## FPR3 – Peptidyl-prolyl cis-trans isomerase in Saccharomyces cerevisiae

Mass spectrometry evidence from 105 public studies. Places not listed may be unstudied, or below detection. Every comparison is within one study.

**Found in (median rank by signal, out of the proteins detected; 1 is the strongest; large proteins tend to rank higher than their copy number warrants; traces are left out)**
* cultured cells | rank 470 of 2800 (89 studies, middle half 370 to 630)
* colonies | rank 500 of 2500 (1 study)
* meiotic cells | rank 680 of 2600 (1 study)

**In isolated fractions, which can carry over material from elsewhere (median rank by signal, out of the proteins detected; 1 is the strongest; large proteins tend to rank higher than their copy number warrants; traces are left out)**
* cultured cells, pellet fraction (high molecular weight complexes) | rank 30 of 830 (1 study)
* cultured cells, 78,000 g pellet | rank 230 of 2800 (1 study)
* cultured cells, cytosol | rank 290 of 2600 (1 study)
* cultured cells, 24,000 g pellet | rank 330 of 3400 (1 study)
* cultured cells, soluble fraction | rank 330 of 2700 (3 studies, 320 to 500)
* cultured cells, chromatin | rank 460 of 4300 (2 studies, 330 to 590)
* cultured cells, 1,000 g pellet | rank 460 of 3900 (1 study)
* cultured cells, 12,000 g pellet | rank 480 of 3600 (1 study)
* cultured cells, insoluble fraction | rank 450 of 3000 (2 studies, 290 to 610)
* cultured cells, nucleus | rank 550 of 3400 (2 studies, 370 to 730)
* cultured cells, mitochondria | rank 590 of 3500 (2 studies, 310 to 870)
* cultured cells, ribosomes | rank 460 of 1900 (1 study)
* cultured cells, 3,000 g pellet | rank 680 of 3900 (1 study)
* cultured cells, vacuoles | rank 490 of 2000 (1 study)
* cultured cells, 6,000 g pellet | rank 710 of 4000 (1 study)
* cultured cells, ER membranes, Rtn1 immunoisolation | rank 480 of 1600 (1 study)
* cultured cells, crude membranes | rank 820 of 3500 (1 study)

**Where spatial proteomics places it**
* nucleus | yeast cells

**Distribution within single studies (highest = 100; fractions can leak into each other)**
* fractions of cultured cells: ER membranes, Rtn1 immunoisolation 100, crude membranes 42, whole 36, carbonate-washed membranes 15
* fractions of cultured cells: cytosol 100, 78,000 g pellet 99, 1,000 g pellet 71, 24,000 g pellet 68, down to 6,000 g pellet 38

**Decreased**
* 46 °C for 30 min vs 25 °C [soluble fraction of Saccharomyces cerevisiae cultures]: 2.1x (n=3)
* Hsf1 depletion with Msn2/Msn4 deletion vs control strain, at 42 °C for 30 min [Saccharomyces cerevisiae anchor-away strain cells]: 1.5x (n=3)
* 0.45 mM H2O2 (15 min) vs untreated, monosome fraction [sucrose gradient fractions of formaldehyde-crosslinked cytoplasmic extracts from Saccharomyces cerevisiae BY4741 cells]: 3x (n=4)
* 10 mM 3-AT (15 min) vs untreated, monosome fraction [sucrose gradient fractions of formaldehyde-crosslinked cytoplasmic extracts from Saccharomyces cerevisiae BY4741 cells]: 2.6x (n=4)
* desiccated and rehydrated soluble fraction vs total lysate [clarified lysate of Saccharomyces cerevisiae BY4742 cells from log-phase culture]: 2.5x (n=3)

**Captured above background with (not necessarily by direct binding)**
* eGFP-Atg8 pull-down vs untagged control [anti-GFP pull-downs from rapamycin-treated Saccharomyces cerevisiae cells]: 4.1x (n=4)
* Dhh1-TAP pull-down vs total extract [TAP-tag purifications from Saccharomyces cerevisiae cells vs total protein extract of Saccharomyces cerevisiae cells]: 4.6x (n=3)
* Phb2-FLAG pull-down vs untagged wild-type control, LDS elution [anti-FLAG pull-downs from lysed mitochondria of Saccharomyces cerevisiae]: quantified only in Phb2-FLAG (n=3)

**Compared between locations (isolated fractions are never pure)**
* pellet vs supernatant fraction, unstressed [high-speed sedimentation fractions of cross-linked lysate of Saccharomyces cerevisiae cells expressing Myc-tagged Tpk3]: 8.1x higher (n=3)
* Elo3-isolated ER membranes vs whole cell lysate [Saccharomyces cerevisiae cells expressing Elo3 bait grown in SCD complete medium]: 2.8x lower (n=3)
* Rtn1-isolated ER membranes vs whole cell lysate [Saccharomyces cerevisiae cells expressing Rtn1 bait grown in SCD complete medium]: 2.5x lower (n=3)

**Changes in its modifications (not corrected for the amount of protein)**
* S80 phosphorylation (P38911): starvation vs exponential growth [Saccharomyces cerevisiae BY4741 cells]: 2.2x lower (n=2)
* S81 phosphorylation (P38911): starvation vs exponential growth [Saccharomyces cerevisiae BY4741 cells]: 1.8x lower (n=2)